**ADP-ribosylation factor-like protein 3 (LOC101833601), Mesocricetus auratus**

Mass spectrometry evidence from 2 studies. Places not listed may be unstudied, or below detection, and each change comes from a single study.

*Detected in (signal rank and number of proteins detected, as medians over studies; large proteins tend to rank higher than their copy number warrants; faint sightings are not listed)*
- inferior colliculus: no. 2700 of 5000 (1 study)
- BHK-21 cells: no. 4600 of 7000 (1 study)

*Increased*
- 4 °C cold exposure vs 37 °C, in hamster BHK-21 fibroblast cells: 1.3x (n=4)